CSTB (Cystatin domain-containing protein) in Felis catus

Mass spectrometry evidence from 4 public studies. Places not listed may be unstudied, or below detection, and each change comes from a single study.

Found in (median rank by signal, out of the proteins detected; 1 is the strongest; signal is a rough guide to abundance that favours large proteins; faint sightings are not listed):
  connective tissue: #290 of 1800 (1 study)
  skeletal muscle: #790 of 2100 (1 study)
  blood serum: #760 of 1600 (1 study)
  brain: #720 of 1300 (1 study)
  oocytes: #1200 of 3200 (1 study)